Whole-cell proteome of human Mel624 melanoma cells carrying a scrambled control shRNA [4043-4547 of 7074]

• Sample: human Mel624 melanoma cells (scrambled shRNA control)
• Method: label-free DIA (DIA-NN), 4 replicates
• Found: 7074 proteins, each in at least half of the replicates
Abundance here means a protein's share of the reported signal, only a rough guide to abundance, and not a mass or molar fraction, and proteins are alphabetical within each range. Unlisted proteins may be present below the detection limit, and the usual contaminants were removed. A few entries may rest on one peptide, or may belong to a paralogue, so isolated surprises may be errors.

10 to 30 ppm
gene name	description
AAMP	Angio-associated migratory cell protein
AARSD1	Alanyl-tRNA editing protein Aarsd1
ABLIM1	Actin-binding LIM protein 1
ACAD8	Isobutyryl-CoA dehydrogenase, mitochondrial
ACBD5	Acyl-CoA-binding domain-containing protein 5
ACTR6	Actin-related protein 6
ACTR8	Actin-related protein 8
ADI1	Acireductone dioxygenase
ADO	2-aminoethanethiol dioxygenase
ADPRS	ADP-ribosylhydrolase ARH3
AFAP1L1	Actin filament-associated protein 1-like 1
AFG2A	ATPase family gene 2 protein homolog A
AFG2B	ATPase family gene 2 protein homolog B
AGL	Glycogen debranching enzyme
AGTRAP	Type-1 angiotensin II receptor-associated protein
AHNAK2	Protein AHNAK2
AKAP13	A-kinase anchor protein 13
AKAP9	A-kinase anchor protein 9
AKR1A1	Aldo-keto reductase family 1 member A1
AMDHD2	N-acetylglucosamine-6-phosphate deacetylase
ANAPC1	Anaphase-promoting complex subunit 1
ANK2	Ankyrin-2
ANKFY1	Rabankyrin-5
ANKRD40	Ankyrin repeat domain-containing protein 40
ANKS1B	Ankyrin repeat and sterile alpha motif domain-containing protein 1B
ANO10	Anoctamin-10
ANO8	Anoctamin-8
ANTKMT	Adenine nucleotide translocase lysine N-methyltransferase
AP3M2/AP3M1	AP-3 complex subunit mu-2
ARFGAP3	ADP-ribosylation factor GTPase-activating protein 3
ARFIP1	Arfaptin-1
ARHGAP17	Rho GTPase-activating protein 17
ARHGEF40	Rho guanine nucleotide exchange factor 40
ARIH1	E3 ubiquitin-protein ligase ARIH1
ARL1	ADP-ribosylation factor-like protein 1
ARL15	ADP-ribosylation factor-like protein 15
ARL6IP4	ADP-ribosylation factor-like protein 6-interacting protein 4
ARMC6	Armadillo repeat-containing protein 6
ARMT1	Damage-control phosphatase ARMT1
ARPIN	Arpin
ARSB	Arylsulfatase B
ATG3	Ubiquitin-like-conjugating enzyme ATG3
ATP13A3	Polyamine-transporting ATPase 13A3
B3GLCT	Beta-1,3-glucosyltransferase
BAG5	BAG family molecular chaperone regulator 5
BAHCC1	BAH and coiled-coil domain-containing protein 1
BCL7B	B-cell CLL/lymphoma 7 protein family member B
BECN1	Beclin-1
BHLHE40	Class E basic helix-loop-helix protein 40
BLOC1S3	Biogenesis of lysosome-related organelles complex 1 subunit 3
BLVRA	Biliverdin reductase A
BOLA1	BolA-like protein 1
BORCS5	BLOC-1-related complex subunit 5
BORCS7	BLOC-1-related complex subunit 7
C11orf68	UPF0696 protein C11orf68
C18orf21	UPF0711 protein C18orf21
C19orf47	Uncharacterized protein C19orf47
C1orf167	Uncharacterized protein C1orf167
C1orf43	Protein C1orf43
CAMK2D	Calcium/calmodulin-dependent protein kinase type II subunit delta
CAMLG	Guided entry of tail-anchored proteins factor CAMLG
CASP8AP2	CASP8-associated protein 2
CC2D1A	Coiled-coil and C2 domain-containing protein 1A
CC2D1B	Coiled-coil and C2 domain-containing protein 1B
CCDC6	Coiled-coil domain-containing protein 6
CCS	Copper chaperone for superoxide dismutase
CCZ1B/CCZ1	Vacuolar fusion protein CCZ1 homolog B
CD2AP	CD2-associated protein
CD320	CD320 antigen
CD55	Complement decay-accelerating factor
CD81	CD81 antigen
CDC16	Cell division cycle protein 16 homolog
CDC26	Anaphase-promoting complex subunit CDC26
CDC34/UBE2R2	Ubiquitin-conjugating enzyme E2 R1
CDCA3	Cell division cycle-associated protein 3
CDCA7L	Cell division cycle-associated 7-like protein
CDH3	Cadherin-3
CDK5RAP1	Mitochondrial tRNA methylthiotransferase CDK5RAP1
CDK7	Cyclin-dependent kinase 7
CENPH	Centromere protein H
CENPP	Centromere protein P
CENPU	Centromere protein U
CERS1	Ceramide synthase 1
CHD1L	Chromodomain-helicase-DNA-binding protein 1-like
CHST11	Carbohydrate sulfotransferase 11
CKAP2	Cytoskeleton-associated protein 2
CKS1B	Cyclin-dependent kinases regulatory subunit 1
CLDND1	Claudin domain-containing protein 1
CLGN/CANX	Calmegin
CLK1	Dual specificity protein kinase CLK1
CLK2	Dual specificity protein kinase CLK2
CMC4	Cx9C motif-containing protein 4
CNOT9	CCR4-NOT transcription complex subunit 9
CNST	Consortin
CNTNAP1	Contactin-associated protein 1
COA1	Cytochrome c oxidase assembly factor 1 homolog
COMMD8	COMM domain-containing protein 8
COPS6	COP9 signalosome complex subunit 6
COPS7B	COP9 signalosome complex subunit 7b
COQ5	2-methoxy-6-polyprenyl-1,4-benzoquinol methylase, mitochondrial
COX14	Cytochrome c oxidase assembly protein COX14
COX18	Cytochrome c oxidase assembly protein COX18, mitochondrial
CRACR2A	EF-hand calcium-binding domain-containing protein 4B
CRCP	DNA-directed RNA polymerase III subunit RPC9
CTBS	Di-N-acetylchitobiase
CUTC	Copper homeostasis protein cutC homolog
CWC25	Pre-mRNA-splicing factor CWC25 homolog
CXADR	Coxsackievirus and adenovirus receptor
DCAF8	DDB1- and CUL4-associated factor 8
DCP1A	mRNA-decapping enzyme 1A
DCUN1D3	DCN1-like protein 3
DDA1	DET1- and DDB1-associated protein 1
DES	Desmin
DGUOK	Deoxyguanosine kinase, mitochondrial
DHRS13	Dehydrogenase/reductase SDR family member 13
DICER1	Endoribonuclease Dicer
DIP2B	Disco-interacting protein 2 homolog B
DMAC2L	ATP synthase subunit s, mitochondrial
DMD/UTRN	Dystrophin
DNAJC1	DnaJ homolog subfamily C member 1
DNAJC16	DnaJ homolog subfamily C member 16
DNAJC5	DnaJ homolog subfamily C member 5
DNTTIP1	Deoxynucleotidyltransferase terminal-interacting protein 1
DOCK10	Dedicator of cytokinesis protein 10
DPY19L3	Protein C-mannosyl-transferase DPY19L3
DYNLRB1	Dynein light chain roadblock-type 1
EBP	3-beta-hydroxysteroid-Delta(8),Delta(7)-isomerase
EIF1AX	Eukaryotic translation initiation factor 1A, X-chromosomal
EIF2B1	Translation initiation factor eIF2B subunit alpha
EIF2B3	Translation initiation factor eIF2B subunit gamma
EIPR1	EARP and GARP complex-interacting protein 1
ELP3	Elongator complex protein 3
ENGASE	Cytosolic endo-beta-N-acetylglucosaminidase
EOGT	EGF domain-specific O-linked N-acetylglucosamine transferase
ERCC4	DNA repair endonuclease XPF
ESS2	Splicing factor ESS-2 homolog
EXOC2	Exocyst complex component 2
FADS2	Acyl-CoA 6-desaturase
FAM120B	Constitutive coactivator of peroxisome proliferator-activated receptor gamma
FAM20A	Pseudokinase FAM20A
FAM210B	Protein FAM210B, mitochondrial
FAM234B	Protein FAM234B
FBXO11	F-box only protein 11
FDXACB1	Ferredoxin-fold anticodon-binding domain-containing protein 1
FERMT2	Fermitin family homolog 2
FGFR1OP2	FGFR1 oncogene partner 2
FHOD1	FH1/FH2 domain-containing protein 1
FSAF1	40S small subunit processome assembly factor 1
FUT8	Alpha-(1,6)-fucosyltransferase
GALE	UDP-glucose 4-epimerase
GALNT1	Polypeptide N-acetylgalactosaminyltransferase 1
GAPVD1	GTPase-activating protein and VPS9 domain-containing protein 1
GAS2L3	GAS2-like protein 3
GCLC	Glutamate--cysteine ligase catalytic subunit
GDAP2	Ganglioside-induced differentiation-associated protein 2
GDPD1	Lysophospholipase D GDPD1
GEMIN6	Gem-associated protein 6
GFUS	GDP-L-fucose synthase
GGA1	ADP-ribosylation factor-binding protein GGA1
GMEB2	Glucocorticoid modulatory element-binding protein 2
GMPR/GMPR2	GMP reductase 1
GNPTG	N-acetylglucosamine-1-phosphotransferase subunit gamma
GORASP1/GORASP2	Golgi reassembly-stacking protein 1
GPATCH1	G patch domain-containing protein 1
GPBP1L1	Vasculin-like protein 1
GRAMD1A	Protein Aster-A
GRPEL2	GrpE protein homolog 2, mitochondrial
GTF2H3	General transcription factor IIH subunit 3
GXYLT1	Glucoside xylosyltransferase 1
GZF1	GDNF-inducible zinc finger protein 1
HDAC3	Histone deacetylase 3
HDDC2	5'-deoxynucleotidase HDDC2
HELLS	Lymphoid-specific helicase
HERC2	E3 ubiquitin-protein ligase HERC2
HIF1AN	Hypoxia-inducible factor 1-alpha inhibitor
HIP1	Huntingtin-interacting protein 1
HIRA	Protein HIRA
HMBS	Porphobilinogen deaminase
HMG20B	SWI/SNF-related matrix-associated actin-dependent regulator of chromatin subfamily E member 1-related
HMGXB4	HMG domain-containing protein 4
HOOK3	Protein Hook homolog 3
HPS6	BLOC-2 complex member HPS6
IBA57	Iron-sulfur cluster assembly factor IBA57, mitochondrial
IDE	Insulin-degrading enzyme
IGBP1	Immunoglobulin-binding protein 1
ING1	Inhibitor of growth protein 1
ING4	Inhibitor of growth protein 4
ING5	Inhibitor of growth protein 5
INIP	SOSS complex subunit C
INO80B	INO80 complex subunit B
INPPL1	Phosphatidylinositol 3,4,5-trisphosphate 5-phosphatase 2
INTS8	Integrator complex subunit 8
IRF2BP2	Interferon regulatory factor 2-binding protein 2
IRGQ	Immunity-related GTPase family Q protein
ITGA3	Integrin alpha-3
ITGA9	Integrin alpha-9
ITGB5	Integrin beta-5
ITSN2	Intersectin-2
JAG1	Protein jagged-1
JUN/JUNB/JUND	Transcription factor Jun
KANK1	KN motif and ankyrin repeat domain-containing protein 1
KAT14	Cysteine-rich protein 2-binding protein
KCTD12	BTB/POZ domain-containing protein KCTD12
KDM5A	Lysine-specific demethylase 5A
KIAA0319L	Dyslexia-associated protein KIAA0319-like protein
KIAA1143	Uncharacterized protein KIAA1143
KIAA1191	Putative monooxygenase p33MONOX
KIF15	Kinesin-like protein KIF15
KIF1B	Kinesin-like protein KIF1B
KIF20B	Kinesin-like protein KIF20B
KIFBP	KIF-binding protein
KIFC1	Kinesin-like protein KIFC1
KMT2A	Histone-lysine N-methyltransferase 2A
KMT2C	Histone-lysine N-methyltransferase 2C
KMT2D	Histone-lysine N-methyltransferase 2D
LAMA2	Laminin subunit alpha-2
LAMB2	Laminin subunit beta-2
LARP1B/LARP1	La-related protein 1B
LARP4B	La-related protein 4B
LCMT1	Leucine carboxyl methyltransferase 1
LIMS1	LIM and senescent cell antigen-like-containing domain protein 1
LIN54	Protein lin-54 homolog
LIPE	Hormone-sensitive lipase
LITAF	Lipopolysaccharide-induced tumor necrosis factor-alpha factor
LLGL1	Lethal(2) giant larvae protein homolog 1
LMBRD2	G-protein coupled receptor-associated protein LMBRD2
LPGAT1	Acyl-CoA:lysophosphatidylglycerol acyltransferase 1
LSAMP	Limbic system-associated membrane protein
LYPLAL1	Lysophospholipase-like protein 1
LYSMD2	LysM and putative peptidoglycan-binding domain-containing protein 2
MAEA	E3 ubiquitin-protein transferase MAEA
MAGEB2/MAGEB1	Melanoma-associated antigen B2
MALSU1	Mitochondrial assembly of ribosomal large subunit protein 1
MAP2K3/MAP2K6	Dual specificity mitogen-activated protein kinase kinase 3
MAP2K6	Dual specificity mitogen-activated protein kinase kinase 6
MAP3K11	Mitogen-activated protein kinase kinase kinase 11
MAP7D1	MAP7 domain-containing protein 1
MAPRE2	Microtubule-associated protein RP/EB family member 2
MARK3/MARK2	MAP/microtubule affinity-regulating kinase 3
MBIP	MAP3K12-binding inhibitory protein 1
MBLAC2	Acyl-coenzyme A thioesterase MBLAC2
MBNL1	Muscleblind-like protein 1
MCL1	Induced myeloid leukemia cell differentiation protein Mcl-1
MED19	Mediator of RNA polymerase II transcription subunit 19
MED22	Mediator of RNA polymerase II transcription subunit 22
MED23	Mediator of RNA polymerase II transcription subunit 23
MED26	Mediator of RNA polymerase II transcription subunit 26
MED27	Mediator of RNA polymerase II transcription subunit 27
MED6	Mediator of RNA polymerase II transcription subunit 6
MEMO1	Protein MEMO1
METAP1D	Methionine aminopeptidase 1D, mitochondrial
METTL15	12S rRNA N(4)-cytidine methyltransferase METTL15
METTL26	Methyltransferase-like 26
MFF	Mitochondrial fission factor
MFSD6	Major facilitator superfamily domain-containing protein 6
MICB	MHC class I polypeptide-related sequence B
MIER1	Mesoderm induction early response protein 1
MIOS	GATOR2 complex protein MIOS
MIS12	Protein MIS12 homolog
MKRN2	E3 ubiquitin-protein ligase makorin-2
MNAT1	CDK-activating kinase assembly factor MAT1
MPDZ	Multiple PDZ domain protein
MRM2	rRNA methyltransferase 2, mitochondrial
MT-CO3	Cytochrome c oxidase subunit 3
MTFMT	Methionyl-tRNA formyltransferase, mitochondrial
MYLK	Myosin light chain kinase, smooth muscle
MYLK3/MYLK4/MYLK2	Myosin light chain kinase 3
MYO1E	Unconventional myosin-Ie
MYSM1	Deubiquitinase MYSM1
NAE1	NEDD8-activating enzyme E1 regulatory subunit
NAXD	ATP-dependent (S)-NAD(P)H-hydrate dehydratase
NBAS	NBAS subunit of NRZ tethering complex
NCAPH2	Condensin-2 complex subunit H2
NDE1	Nuclear distribution protein nudE homolog 1
NDEL1/NDE1	Nuclear distribution protein nudE-like 1
NDUFAF8	NADH dehydrogenase [ubiquinone] 1 alpha subcomplex assembly factor 8
NECTIN2	Nectin-2
NFKB1	Nuclear factor NF-kappa-B p105 subunit
NFKB2	Nuclear factor NF-kappa-B p100 subunit
NHSL1	NHS-like protein 1
NMNAT1	Nicotinamide/nicotinic acid mononucleotide adenylyltransferase 1
NPAT	Protein NPAT
NR2F2	COUP transcription factor 2
NSD2	Histone-lysine N-methyltransferase NSD2
NSMCE1	Non-structural maintenance of chromosomes element 1 homolog
NUDT1	Oxidized purine nucleoside triphosphate hydrolase
NUDT9	ADP-ribose pyrophosphatase, mitochondrial
NUP42	Nucleoporin NUP42
OGFR	Opioid growth factor receptor
OSGEPL1	tRNA N6-adenosine threonylcarbamoyltransferase, mitochondrial
OTUD6B	Deubiquitinase OTUD6B
PAPOLA/PAPOLG	Poly(A) polymerase alpha
PARVA	Alpha-parvin
PAXIP1	PAX-interacting protein 1
PCM1	Pericentriolar material 1 protein
PDCL3	Phosducin-like protein 3
PDE3A	cGMP-inhibited 3',5'-cyclic phosphodiesterase 3A
PDE6D	Retinal rod rhodopsin-sensitive cGMP 3',5'-cyclic phosphodiesterase subunit delta
PDE8A	High affinity cAMP-specific and IBMX-insensitive 3',5'-cyclic phosphodiesterase 8A
PDSS2	All trans-polyprenyl-diphosphate synthase PDSS2
PEX19	Peroxisomal biogenesis factor 19
PFKFB1	6-phosphofructo-2-kinase/fructose-2,6-bisphosphatase 1
PGS1	CDP-diacylglycerol--glycerol-3-phosphate 3-phosphatidyltransferase, mitochondrial
PHAX	Phosphorylated adapter RNA export protein
PHC1	Polyhomeotic-like protein 1
PIK3C2A	Phosphatidylinositol 4-phosphate 3-kinase C2 domain-containing subunit alpha
PIN4	Peptidyl-prolyl cis-trans isomerase NIMA-interacting 4
PIP4K2C	Phosphatidylinositol 5-phosphate 4-kinase type-2 gamma
PKD2	Polycystin-2
PKP4	Plakophilin-4
PLAA	Phospholipase A-2-activating protein
PLAT	Tissue-type plasminogen activator
PLPP6	Polyisoprenoid diphosphate/phosphate phosphohydrolase PLPP6
PLXNB2	Plexin-B2
PM20D2	Xaa-Arg dipeptidase
PMVK	Phosphomevalonate kinase
PNPLA8	Calcium-independent phospholipase A2-gamma
POFUT2	GDP-fucose protein O-fucosyltransferase 2
POLD2	DNA polymerase delta subunit 2
POLR2I	DNA-directed RNA polymerase II subunit RPB9
POLR3D	DNA-directed RNA polymerase III subunit RPC4
POMGNT1	Protein O-linked-mannose beta-1,2-N-acetylglucosaminyltransferase 1
POTEJ	POTE ankyrin domain family member J
PPCS	Phosphopantothenate--cysteine ligase
PPM1B	Protein phosphatase 1B
PPM1F	Protein phosphatase 1F
PPM1H	Protein phosphatase 1H
PPP1R7	Protein phosphatase 1 regulatory subunit 7
PPP4R2	Serine/threonine-protein phosphatase 4 regulatory subunit 2
PPP5C	Serine/threonine-protein phosphatase 5
PPP6C	Serine/threonine-protein phosphatase 6 catalytic subunit
PRDM2	PR domain zinc finger protein 2
PRKRA	Interferon-inducible double-stranded RNA-dependent protein kinase activator A
PRPSAP2/PRPSAP1	Phosphoribosyl pyrophosphate synthase-associated protein 2
PRR12	Proline-rich protein 12
PRUNE2	Protein prune homolog 2
PSMB8	Proteasome subunit beta type-8
PSME3IP1	PSME3-interacting protein
PSMG2	Proteasome assembly chaperone 2
PTK2	Focal adhesion kinase 1
PTK7	Inactive tyrosine-protein kinase 7
PTP4A1	Protein tyrosine phosphatase type IVA 1
PTPA	Serine/threonine-protein phosphatase 2A activator
PTPN12	Tyrosine-protein phosphatase non-receptor type 12
PTPN9	Tyrosine-protein phosphatase non-receptor type 9
PWWP3A	PWWP domain-containing DNA repair factor 3A
PYCARD	Apoptosis-associated speck-like protein containing a CARD
Q6ZSR9	Uncharacterized protein FLJ45252
QPCT	Glutaminyl-peptide cyclotransferase
RAB24	Ras-related protein Rab-24
RAB34	Ras-related protein Rab-34
RAB43	Ras-related protein Rab-43
RABGAP1	Rab GTPase-activating protein 1
RABL6	Rab-like protein 6
RANBP10	Ran-binding protein 10
RANBP3	Ran-binding protein 3
RAP1GDS1	Rap1 GTPase-GDP dissociation stimulator 1
RBPMS	RNA-binding protein with multiple splicing
RENBP	N-acylglucosamine 2-epimerase
RIDA	2-iminobutanoate/2-iminopropanoate deaminase
RIOK1	Serine/threonine-protein kinase RIO1
RIOX2	Ribosomal oxygenase 2
RLBP1	Retinaldehyde-binding protein 1
RMND5A	E3 ubiquitin-protein transferase RMND5A
RNASEH1	Ribonuclease H1
RNF114	E3 ubiquitin-protein ligase RNF114
RNF126	E3 ubiquitin-protein ligase RNF126
RNF181	E3 ubiquitin-protein ligase RNF181
RNF213	E3 ubiquitin-protein ligase RNF213
ROBO1	Roundabout homolog 1
RPL26L1	Ribosomal protein uL24-like
RPS6KC1	Ribosomal protein S6 kinase delta-1
RPTOR	Regulatory-associated protein of mTOR
RRAGA	Ras-related GTP-binding protein A
RRAS/RRAS2	Ras-related protein R-Ras
RRM1	Ribonucleoside-diphosphate reductase large subunit
RRM2	Ribonucleoside-diphosphate reductase subunit M2
RSBN1	Lysine-specific demethylase 9
SAMD1	Sterile alpha motif domain-containing protein 1
SAMD4B	Protein Smaug homolog 2
SAP30L	Histone deacetylase complex subunit SAP30L
SAR1B	Small COPII coat GTPase SAR1B
SCOC	Short coiled-coil protein
SELENOH	Selenoprotein H
SELENOK	Selenoprotein K
SELENON	Selenoprotein N
SEMA4C	Semaphorin-4C
SEMA6A	Semaphorin-6A
SENP5	Sentrin-specific protease 5
SEPHS1	Selenide, water dikinase 1
SEPHS2	Selenide, water dikinase 2
SERINC1	Serine incorporator 1
SERPINB1	Leukocyte elastase inhibitor
SFT2D2	Vesicle transport protein SFT2B
SFT2D3	Vesicle transport protein SFT2C
SGCD	Delta-sarcoglycan
SGSM2	Small G protein signaling modulator 2
SKI	Ski oncogene
SKIC2	Superkiller complex protein 2
SLC11A2	Natural resistance-associated macrophage protein 2
SLC16A6	Monocarboxylate transporter 7
SLC19A1	Reduced folate transporter
SLC25A36	Solute carrier family 25 member 36
SLC27A1	Long-chain fatty acid transport protein 1
SLC29A1	Equilibrative nucleoside transporter 1
SLC35A2	UDP-galactose translocator
SLC37A4	Glucose-6-phosphate exchanger SLC37A4
SLC39A14	Metal cation symporter ZIP14
SLC5A6	Sodium-dependent multivitamin transporter
SLC9A8	Sodium/hydrogen exchanger 8
SLFN5	Schlafen family member 5
SMC1B	Structural maintenance of chromosomes protein 1B
SMPD2	Sphingomyelin phosphodiesterase 2
SMPDL3A	Cyclic GMP-AMP phosphodiesterase SMPDL3A
SNAPIN	SNARE-associated protein Snapin
SP9	Transcription factor Sp9
SPECC1	Cytospin-B
SPIN1	Spindlin-1
SREBF2	Sterol regulatory element-binding protein 2
SRGAP2	SLIT-ROBO Rho GTPase-activating protein 2
SRSF8	Serine/arginine-rich splicing factor 8
SS18	Protein SSXT
SS18L1	Calcium-responsive transactivator
STAMBP	STAM-binding protein
STAU2	Double-stranded RNA-binding protein Staufen homolog 2
STK10/SLK	Serine/threonine-protein kinase 10
STRN3/STRN4	Striatin-3
STXBP2	Syntaxin-binding protein 2
STXBP6	Syntaxin-binding protein 6
SUOX	Sulfite oxidase, mitochondrial
SWAP70	Switch-associated protein 70
SYPL1	Synaptophysin-like protein 1
TAF6	Transcription initiation factor TFIID subunit 6
TAF6L	TAF6-like RNA polymerase II p300/CBP-associated factor-associated factor 65 kDa subunit 6L
TAF8	Transcription initiation factor TFIID subunit 8
TBC1D20	TBC1 domain family member 20
TBC1D23	TBC1 domain family member 23
TDRKH	Tudor and KH domain-containing protein
TGFBR1	TGF-beta receptor type-1
THNSL1	Threonine synthase-like 1
TK2	Thymidine kinase 2, mitochondrial
TM7SF3	Transmembrane 7 superfamily member 3
TMED1	Transmembrane emp24 domain-containing protein 1
TMEM161A	Transmembrane protein 161A
TMEM259	Membralin
TONSL	Tonsoku-like protein
TOP3A	DNA topoisomerase 3-alpha
TRAPPC5	Trafficking protein particle complex subunit 5
TRIM24	Transcription intermediary factor 1-alpha
TRIM32	E3 ubiquitin-protein ligase TRIM32
TRMT2A	tRNA (uracil-5-)-methyltransferase homolog A
TRMT61A	tRNA (adenine(58)-N(1))-methyltransferase catalytic subunit TRMT61A
TRPM7	Transient receptor potential cation channel subfamily M member 7
TSPAN31	Tetraspanin-31
TSSC4	U5 small nuclear ribonucleoprotein TSSC4
TTC13	Tetratricopeptide repeat protein 13
TTC9C	Tetratricopeptide repeat protein 9C
TWSG1	Twisted gastrulation protein homolog 1
TXNDC15	Thioredoxin domain-containing protein 15
TYW1	S-adenosyl-L-methionine-dependent tRNA 4-demethylwyosine synthase TYW1
UACA	Uveal autoantigen with coiled-coil domains and ankyrin repeats
UBA5	Ubiquitin-like modifier-activating enzyme 5
UBA6	Ubiquitin-like modifier-activating enzyme 6
UBD	Ubiquitin D
UBE2J2	Ubiquitin-conjugating enzyme E2 J2
UBE2Q1	Ubiquitin-conjugating enzyme E2 Q1
UBE2T	Ubiquitin-conjugating enzyme E2 T
UCK2/UCK1	Uridine-cytidine kinase 2
UGCG	Ceramide glucosyltransferase
UNG	Uracil-DNA glycosylase
UROD	Uroporphyrinogen decarboxylase
USP48	Ubiquitin carboxyl-terminal hydrolase 48
UTY/KDM6A	Histone demethylase UTY
VANGL1	Vang-like protein 1
VANGL2	Vang-like protein 2
VASN	Vasorin
VPS13A	Intermembrane lipid transfer protein VPS13A
VPS25	Vacuolar protein-sorting-associated protein 25
VPS51	Vacuolar protein sorting-associated protein 51 homolog
VRK3	Serine/threonine-protein kinase VRK3
WAC	WW domain-containing adapter protein with coiled-coil
WASHC3	WASH complex subunit 3
WDR55	WD repeat-containing protein 55
WDR70	WD repeat-containing protein 70
WWC3	Protein WWC3
XPNPEP1	Xaa-Pro aminopeptidase 1
XRCC4	DNA repair protein XRCC4
YAP1	Transcriptional coactivator YAP1
YEATS2	YEATS domain-containing protein 2
YTHDF1	YTH domain-containing family protein 1
ZBTB11	Zinc finger and BTB domain-containing protein 11
ZC3H7A	Zinc finger CCCH domain-containing protein 7A
ZC3H7B	Zinc finger CCCH domain-containing protein 7B
ZCRB1	Zinc finger CCHC-type and RNA-binding motif-containing protein 1
ZGPAT	Zinc finger CCCH-type with G patch domain-containing protein
ZKSCAN1	Zinc finger protein with KRAB and SCAN domains 1
ZNF121/ZNF791	Zinc finger protein 121
ZNF362/ZNF384	Zinc finger protein 362
ZNF536/ZSCAN12/ZNF708/…	Zinc finger protein 536
ZNF616/ZNF845	Zinc finger protein 616
ZNF646	Zinc finger protein 646
ZNF668	Zinc finger protein 668
ZNF768	Zinc finger protein 768
ZPR1	Zinc finger protein ZPR1
ZSCAN12/ZNF362/ZNF384	Zinc finger and SCAN domain-containing protein 12